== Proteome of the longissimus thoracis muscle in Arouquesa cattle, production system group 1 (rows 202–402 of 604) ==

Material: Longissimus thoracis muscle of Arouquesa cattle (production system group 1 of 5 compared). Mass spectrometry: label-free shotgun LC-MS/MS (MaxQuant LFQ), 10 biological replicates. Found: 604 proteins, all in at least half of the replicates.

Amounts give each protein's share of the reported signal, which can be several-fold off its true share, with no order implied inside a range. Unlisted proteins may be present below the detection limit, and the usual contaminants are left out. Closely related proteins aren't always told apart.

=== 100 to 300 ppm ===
Symbol	Name
A0A3Q1N3I9	Ig-like domain-containing protein
ACAA2	3-ketoacyl-CoA thiolase, mitochondrial
ACYP2	Acylphosphatase-2
ADSL	Adenylosuccinate lyase
AIFM1	Apoptosis inducing factor mitochondria associated 1
ALDH1A1	Aldehyde dehydrogenase 1A1
ALDH7A1	Alpha-aminoadipic semialdehyde dehydrogenase
ANXA5	Annexin A5
ARHGDIA	Rho GDP-dissociation inhibitor 1
ATP5ME	ATP synthase F(0) complex subunit e, mitochondrial
ATP5MF	ATP synthase F(0) complex subunit f, mitochondrial
ATP5MG	ATP synthase F(0) complex subunit g, mitochondrial
C3	Complement C3
CACNA2D1	Calcium voltage-gated channel auxiliary subunit alpha2delta 1
CAMK2D	Calcium/calmodulin-dependent protein kinase type II subunit delta
CAND2	TIP120 domain-containing protein
CAP2	Adenylyl cyclase-associated protein
CAPN1	Calpain-1 catalytic subunit
CAPZA2	F-actin-capping protein subunit alpha-2
COX6A2	Cytochrome c oxidase subunit 6A2, mitochondrial
COX6B1	Cytochrome c oxidase subunit 6B1
COX6C	Cytochrome c oxidase subunit 6C
CRAT	Carnitine O-acetyltransferase
CRYZ	Zeta-crystallin
CYC1	Cytochrome c1, heme protein, mitochondrial
DLST	Dihydrolipoyllysine-residue succinyltransferase component of 2-oxoglutarate dehydrogenase complex, mitochondrial
DYSF	Dysferlin
EEF1G	Elongation factor 1-gamma
EIF4A2	Eukaryotic initiation factor 4A-II
EIF5A	Eukaryotic translation initiation factor 5A-1
EPM2A	EPM2A glucan phosphatase, laforin
ESD	S-formylglutathione hydrolase
ETFA	Electron transfer flavoprotein subunit alpha, mitochondrial
FABP3	Fatty acid-binding protein, heart
FGA	Fibrinogen alpha chain
FGB	Fibrinogen beta chain
FGG	Fibrinogen gamma-B chain
GDI2	Rab GDP dissociation inhibitor beta
GLRX	Glutaredoxin-1
GSTM3	Glutathione S-transferase
HADH	Hydroxyacyl-CoA dehydrogenase
HADHB	Trifunctional enzyme subunit beta, mitochondrial
HAGH	Hydroxyacylglutathione hydrolase, mitochondrial
HINT1	Adenosine 5'-monophosphoramidase HINT1
HSP90AB1	Heat shock protein HSP 90-beta
HSPA6	Heat shock protein family A (Hsp70) member 6
HSPA9	Stress-70 protein, mitochondrial
HSPB2	Heat shock 27kDa protein 2
HSPB6	Heat shock protein beta-6
HSPB7	Heat shock protein family B (small) member 7
KLHL40	KBTBD5 protein
LAMC1	Laminin subunit gamma 1
LANCL1	Glutathione S-transferase LANCL1
LAP3	Cytosol aminopeptidase
MACROD1	ADP-ribose glycohydrolase MACROD1
MGC166429	MGC166429 protein
MYH4	Myosin heavy chain 4
MYOZ2	Myozenin-2
NDUFA10	NADH dehydrogenase [ubiquinone] 1 alpha subcomplex subunit 10, mitochondrial
NDUFA4	Cytochrome c oxidase subunit NDUFA4
NDUFA8	NADH dehydrogenase [ubiquinone] 1 alpha subcomplex subunit 8
NDUFS3	NADH dehydrogenase [ubiquinone] iron-sulfur protein 3, mitochondrial
NDUFV1	NADH dehydrogenase [ubiquinone] flavoprotein 1, mitochondrial
NID1	NID1 protein
NME2	Nucleoside diphosphate kinase B
NPEPPS	Aminopeptidase
NRAP	Nebulin related anchoring protein
OGN	Mimecan
OLA1	Obg-like ATPase 1
PCYOX1	Prenylcysteine oxidase 1
PFN1	Profilin-1
PHPT1	14 kDa phosphohistidine phosphatase
PLIN4	Perilipin 4
PNP	Purine nucleoside phosphorylase
PRDX3	Thioredoxin-dependent peroxide reductase, mitochondrial
PRELP	Prolargin
QDPR	Dihydropteridine reductase
RAN	GTP-binding nuclear protein Ran
SERPINA3-4/SERPINA3-3/SERPINA3-6	Serpin A3-4
SERPINA3-7	Serpin A3-7
SH3BGR	SH3 domain binding glutamate rich protein
SLC25A12	SLC25A12 protein
SLC25A6	ADP/ATP translocase 3
SMPX	Small muscular protein
SOD2	Superoxide dismutase [Mn], mitochondrial
ST13	Heat shock 70kD protein binding protein
STBD1	Starch binding domain 1
STIP1	Stress-induced-phosphoprotein 1
SYNPO2L	Synaptopodin 2 like
SYPL2	Synaptophysin-like 2
TNNC1	Troponin C, slow skeletal and cardiac muscles
TUFM	Elongation factor Tu, mitochondrial
UBA52/RPS27A/UBB/…	Ubiquitin-ribosomal protein eL40 fusion protein
UQCR10	Cytochrome b-c1 complex subunit 9
UQCRB	Cytochrome b-c1 complex subunit 7
VAPA	Vesicle-associated membrane protein-associated protein A
VDAC3	Non-selective voltage-gated ion channel VDAC3
VIM	Vimentin
XIRP1	Cardiomyopathy associated protein 1
zz	

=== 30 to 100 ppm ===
Gene	Protein
A0A3Q1LNY7	Phosphorylase b kinase regulatory subunit
A0A3Q1MHP4	Uncharacterized protein
A0A3Q1MIY1	Ig-like domain-containing protein
A2M	Alpha-2-macroglobulin
AAMDC	Mth938 domain-containing protein
ACADM	Medium-chain specific acyl-CoA dehydrogenase, mitochondrial
ACADS	Short-chain specific acyl-CoA dehydrogenase, mitochondrial
ACTN1	Alpha-actinin-1
ADIPOQ	Adiponectin
AHSG	Alpha-2-HS-glycoprotein
AK2	Adenylate kinase 2, mitochondrial
ANKRD2	Ankyrin repeat domain 2
ANXA7	Annexin A7
ATP5F1E	ATP synthase F(1) complex subunit epsilon, mitochondrial
ATP5MK	ATP synthase F(0) complex subunit k, mitochondrial
BPGM	Bisphosphoglycerate mutase
BZW2	Basic leucine zipper and W2 domains 2
CALR	Calreticulin
CAMK2A	Calcium/calmodulin-dependent protein kinase II alpha
CAPN3	Calpain-3
CAVIN1	Caveolae associated protein 1
CAVIN4	Caveolae-associated protein 4
COL15A1	Collagen type XV alpha 1 chain
COQ8A	Atypical kinase COQ8A, mitochondrial
CORO6	Coronin
COX7A1	Cytochrome c oxidase subunit 7A1, mitochondrial
CYB5R3	NADH-cytochrome b5 reductase 3
DARS1	Aspartate--tRNA ligase, cytoplasmic
DHDH	Trans-1,2-dihydrobenzene-1,2-diol dehydrogenase
DMD	Uncharacterized protein
DNAH10	Dynein axonemal heavy chain 10
DNAH11	Dynein axonemal heavy chain 11
DNPEP	Aspartyl aminopeptidase
ECHS1	Enoyl-CoA hydratase, mitochondrial
EEF1D	Elongation factor 1-delta
EHD2	EH-domain containing 2
ES1	Es1 protein
ETFB	Electron transfer flavoprotein subunit beta
FHL3	Four and a half LIM domains protein 3
FKBP3	Peptidyl-prolyl cis-trans isomerase FKBP3
GAMT	Guanidinoacetate N-methyltransferase
GAPDHS	Glyceraldehyde-3-phosphate dehydrogenase, testis-specific
GPT	Alanine aminotransferase 1
H2AZ2/H2AZ1	Histone H2A.V
HBS1L	HBS1-like protein
HMGB1	High mobility group protein B1
HSD17B10	3-hydroxyacyl-CoA dehydrogenase type-2
HSPA5	Endoplasmic reticulum chaperone BiP
HSPD1	60 kDa heat shock protein, mitochondrial
HSPE1	10 kDa heat shock protein, mitochondrial
IDH3B	Isocitrate dehydrogenase [NAD] subunit beta, mitochondrial
IDH3G	Isocitrate dehydrogenase [NAD] subunit gamma, mitochondrial
JSRP1	Junctional sarcoplasmic reticulum protein 1
NDRG2	Protein NDRG2
NDUFA12	NADH dehydrogenase [ubiquinone] 1 alpha subcomplex subunit 12
NDUFA13	NADH dehydrogenase [ubiquinone] 1 alpha subcomplex subunit 13
NDUFA5	NADH dehydrogenase [ubiquinone] 1 alpha subcomplex subunit 5
NDUFA6	NADH dehydrogenase [ubiquinone] 1 alpha subcomplex subunit 6
NDUFB10	NADH dehydrogenase [ubiquinone] 1 beta subcomplex subunit 10
NDUFB4	NADH dehydrogenase [ubiquinone] 1 beta subcomplex subunit 4
NDUFC2	NADH dehydrogenase [ubiquinone] 1 subunit C2
NDUFS2	NADH dehydrogenase [ubiquinone] iron-sulfur protein 2, mitochondrial
NDUFS5	NADH dehydrogenase [ubiquinone] iron-sulfur protein 5
NDUFS6	NADH dehydrogenase [ubiquinone] iron-sulfur protein 6, mitochondrial
OXCT1	Succinyl-CoA:3-ketoacid-coenzyme A transferase
P4HB	Protein disulfide-isomerase
PADI2	Peptidyl arginine deiminase 2
PDHX	Pyruvate dehydrogenase protein X component
PDIA3	Protein disulfide-isomerase A3
PHB2	Prohibitin-2
PPIA	Peptidyl-prolyl cis-trans isomerase A
PPP1CB/PPP1CC/PPP1CA	Serine/threonine-protein phosphatase PP1-beta catalytic subunit
PPP1R3A	Protein phosphatase 1 regulatory subunit 3A
PRKACA	cAMP-dependent protein kinase catalytic subunit alpha
PRKAR1A	cAMP-dependent protein kinase type I-alpha regulatory subunit
PSMA1	Proteasome subunit alpha type-1
PSMA2	Proteasome subunit alpha type-2
PSMA4	Proteasome subunit alpha type-4
PSMA6	Proteasome subunit alpha type-6
PSMA7	Proteasome subunit alpha type-7
PSMB1	Proteasome subunit beta type-1
PSMB4	Proteasome subunit beta type-4
PSMB5	Proteasome subunit beta type-5
PTGR2	Prostaglandin reductase 2
RDX	Radixin
SAR1B	Small COPII coat GTPase SAR1B
SDHB	Succinate dehydrogenase [ubiquinone] iron-sulfur subunit, mitochondrial
SERPINA3-1	Serpin A3-1
SERPINB6	Serpin B6
SERPINC1	Antithrombin-III
SMTNL1	Smoothelin like 1
SMTNL2	Smoothelin-like protein 2
TMOD1	Tropomodulin-1
TPT1	Translationally-controlled tumor protein
TUBA8	Tubulin alpha-8 chain
TUBB5	Tubulin beta-5 chain
UBA1	Ubiquitin-like modifier-activating enzyme 1
UBE2D2/UBE2D1/UBE2D3	Ubiquitin-conjugating enzyme E2 D2
UBE2L3	Ubiquitin-conjugating enzyme E2 L3
UBE2V2	Ubiquitin-conjugating enzyme E2 variant 2
UQCRQ	Cytochrome b-c1 complex subunit 8